Title: AREL1 (Apoptosis-resistant E3 ubiquitin protein ligase 1), Homo sapiens [O15033]

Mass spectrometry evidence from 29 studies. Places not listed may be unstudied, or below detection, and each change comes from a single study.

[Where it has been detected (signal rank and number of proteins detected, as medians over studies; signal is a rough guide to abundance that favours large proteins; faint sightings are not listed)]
* peripheral blood AML blasts: no. 1600 of 5500 (1 study)
* peripheral blood leukemia cells: no. 2700 of 5500 (1 study)
* HCT116 cells: no. 3400 of 7500 (2 studies, 2600 to 4300)
* Huh7 cells: no. 4600 of 11000 (1 study)
* THP-1 macrophages (Homo sapiens with Vaccinia virus): no. 3700 of 7200 (1 study)
* THP-1 macrophages: no. 3800 of 7100 (1 study)
* BT-474 cells: no. 3600 of 5600 (1 study)
* lymphoma cell lines: no. 4700 of 9100 (1 study)
* D283 Med cells: no. 5100 of 9600 (1 study)
* N/TERT-1 keratinocytes: no. 4700 of 6900 (1 study)
* IMR-90 cells: no. 4900 of 7500 (1 study)
* CD4+ T cells: no. 5200 of 7700 (1 study)
* HT-1080 cells: no. 5400 of 8200 (1 study)
* SH-SY5Y cells: no. 5800 of 9400 (1 study)
* 1321N1 cells: no. 7000 of 11000 (1 study)

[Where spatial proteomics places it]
* nuclear outer membrane-endoplasmic reticulum membrane network: HEK293 cells

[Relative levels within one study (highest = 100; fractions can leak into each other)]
* TALL-104 cells 100, MOLT-13 cells 95, NALM-16 cells 90, COG-LL-355h cells 85, down to P30-OHKUBO cells 40
* fractions of HEK293T cells: REEP5-positive ER membrane vesicles 100, microsomes 37, whole 15

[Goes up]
* cultured human cells; STM METTL3 inhibitor vs DMSO: 1.6-fold (n=4)
* human hiPSC-derived Ngn2-induced neurons vs human hiPSCs; Ngn2-induced neurons (18 days) vs hiPSCs: 12-fold (n=2)
* H9 human embryonic stem cells differentiating into induced neurons by NGN2 induction; day 2 vs day 0 of neuronal differentiation: 1.4-fold (n=2)
* H9 human embryonic stem cells differentiating into induced neurons by NGN2 induction; day 4 vs day 0 of neuronal differentiation: 1.6-fold (n=2)
* H9 human embryonic stem cells differentiating into induced neurons by NGN2 induction; day 6 vs day 0 of neuronal differentiation: 1.7-fold (n=2)
* H9 human embryonic stem cells differentiating into induced neurons by NGN2 induction; day 8 vs day 0 of neuronal differentiation: 1.9-fold (n=2); this study has 2 more such comparisons
* human iPSC-derived cells carrying doxycycline-inducible NGN2, cultured feeder-free; day 7 of neuronal induction vs undifferentiated iPSCs: 2.5-fold (n=3)
* human iPSC-derived cells carrying doxycycline-inducible NGN2, cultured feeder-free; day 14 of neuronal induction vs undifferentiated iPSCs: 2.4-fold (n=3)
* human MCF7 breast cancer cells; long-term estrogen-deprived (LTED) cells in their own estrogen-free medium vs parental cells in normal medium: 1.6-fold (n=3)
* human OCI-Ly8 diffuse large B cell lymphoma cells; DOT1L inhibitor plus EZH2 inhibitor vs DMSO: 1.9-fold (n=4)
* human SK-MEL-2 melanoma cells; CDS2 knockout vs control sgRNA: 1.9-fold (n=4)

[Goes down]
* FACS-sorted erythroid cells from in vitro differentiation of human CD34+ hematopoietic stem and progenitor cells; late basophilic stage vs proerythroblast/early basophilic stage: 3.8-fold (n=4)
* human HEK293 wild-type cells; hypoxia (1% O2, 1 week) vs normoxia (21% O2): 1.5-fold (n=3)
* human PaTu-8902 pancreatic cancer cells; 5 uM brequinar (7 days) vs DMSO: 1.4-fold (n=3)

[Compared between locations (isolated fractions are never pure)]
* Homo sapiens CD4+ T cells; membrane/organelle fraction vs cytosol, resting cells: 6.8-fold higher (n=3)

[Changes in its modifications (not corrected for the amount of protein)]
* S337 phosphorylation (O15033): human BL-2 Burkitt lymphoma cells; 30 min anti-IgM stimulation vs unstimulated, both with DMSO solvent: 1.4-fold lower (n=2)
* S337 phosphorylation (O15033): human NCI-H358 lung cancer cells; MRTX1257 (24 h) vs DMSO: 1.6-fold higher (n=4)